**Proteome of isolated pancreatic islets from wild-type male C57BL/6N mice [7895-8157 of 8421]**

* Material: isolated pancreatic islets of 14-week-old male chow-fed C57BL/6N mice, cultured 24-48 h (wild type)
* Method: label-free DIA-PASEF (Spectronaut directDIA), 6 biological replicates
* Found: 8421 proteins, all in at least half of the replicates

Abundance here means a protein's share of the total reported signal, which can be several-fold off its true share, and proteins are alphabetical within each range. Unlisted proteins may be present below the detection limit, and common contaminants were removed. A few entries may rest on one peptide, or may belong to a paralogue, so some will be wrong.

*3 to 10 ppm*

* A2ml1
* Abca8b
* Abcc5
* Abl1
* Actl6b
* Adat1
* Adcy4
* Adgre5
* Adgrl3
* Aff1
* Akap7
* Akirin2
* Anapc16
* Angptl2
* Ank1
* Aplf
* Arel1
* Arhgap23
* Arhgap45
* Arhgef10l
* Arhgef37
* Arl5b
* Aspn
* Asxl2
* Atat1
* Atf7ip
* Bclaf3
* Bend3
* Bin2
* Bmal1
* C1rl
* C2cd3
* Calcrl
* Caskin1
* Cbarp
* Ccdc160
* Ccdc28b
* Ccsap
* Cd93
* Cdc42ep1
* Cdk10
* Cdk5rap2
* Cdkl5
* Cdr2
* Cep164
* Cep63
* Cibar1
* Cir1
* Clic6
* Clmn
* Cnksr3
* Cnn2
* Colgalt2
* Cpne2
* Creb3l2
* Crebrf
* Cspp1
* Cyp4f3
* Dab2ip
* Dalrd3
* Dclk1
* Dcun1d4
* Ddx24
* Ddx25
* Ddx51
* Dennd5a
* Dgka
* Dlg4
* Dmac2
* Dph3
* Drp2
* Dus1l
* Eapp
* Eef2kmt
* Efcab6
* Egflam
* Erc2
* Etv6
* Eva1b
* Evi5
* Fbxo10
* Fbxo33
* Fbxw11
* Fem1b
* Fhdc1
* Flywch1
* Foxp4
* Frem2
* Fut10
* Gab2
* Gabpb1
* Gatad1
* Gbp5
* Gfap
* Gkap1
* Gls2
* Glt1d1
* Gprc5a
* Gtf2h1
* H1.8
* Haus4
* Hcn4
* Helz2
* Hemk1
* Hmcn1
* Hmga2
* Hps5
* Hyi
* Ift172
* Ina
* Inpp4b
* Ip6k1
* Iqce
* Iqsec1
* Kalrn
* Kansl1
* Kcnn3
* Kdm8
* Kifc1
* Klhdc10
* Lin7a
* Lmbr1l/Lmbr1
* Lpin3
* Lrfn4
* Lrrc24
* LRWD1
* Macrod2
* Maf1
* Maml1
* Map3k1
* Mapkbp1
* Mbip
* Mcl1
* Mical1
* Mms22l
* Mocos
* Mtnap1
* Myo1f
* Naalad2
* Nadk
* Ncapd3
* Ncf2
* Nckipsd
* Ncs1
* Ndrg4
* Nek4
* Nek8
* Neu3
* Neurl4
* Nfatc1
* Nfatc3
* Nrde2
* Nufip1
* Numbl
* Nynrin
* Parp2
* Pcnx3
* Pcp4l1
* Pdcl3
* Pde4a
* Pdlim3
* Pdss2
* Phldb1
* Plat
* Plch2
* Plekha2
* Pms2
* Poglut2
* Pole3
* Pomt2
* Ppm1k
* Ppp1r13b
* Ppp1r18
* Prex2
* Prxl2c
* Pthlh
* Ptov1
* Ptprr
* Pygm
* Uncharacterized protein C3orf38 homolog (Q3TTL0)
* Mitochondrial protein C2orf69 homolog (Q9D9H8)
* Ranbp17
* Rasa3
* Relt
* Retsat
* Rfxank
* Rnf216
* Rpp25l
* Rps27a
* Rpusd2
* Rreb1
* Rrn3
* Rtn2
* Sac3d1
* Sde2
* Sdr16c6
* Sema4d
* Sema7a
* Serpina7
* Sh3d21
* Sh3rf1
* Shprh
* Sipa1
* Slc25a30
* Slc4a1
* Slc8a2
* Slitrk6
* Smn1
* Snapc1
* Sncaip
* Snrnp35
* Snx11
* Spata2l
* Srfbp1
* Ssna1
* St8sia4
* Stk10
* Stk38
* Sybu
* Syk
* Syn3
* Syt11
* Tanc2
* Tbc1d2b
* Tcp11l2
* Tepsin
* Tex2
* Tfdp1
* Tgs1
* Thbs2
* Timm17a
* Tjp3
* Tmem117
* Tmtc2
* Tp53
* Tp53i13
* Tppp
* Tspan5
* Tubal3
* Tubgcp5
* Ubxn2b
* Unc13b
* Uroc1
* Usp25
* Usp36
* Usp45
* Usp49
* Vwa1
* Wasf1
* Wrap73
* Xaf1
* Xrcc1
* Zbtb33
* Zbtb44
* Zcrb1
* Zfp36l2
* Zfp62
* Zfp646
* Znf219
* Znf260
* Znf280d
* Znf608
* Zxdb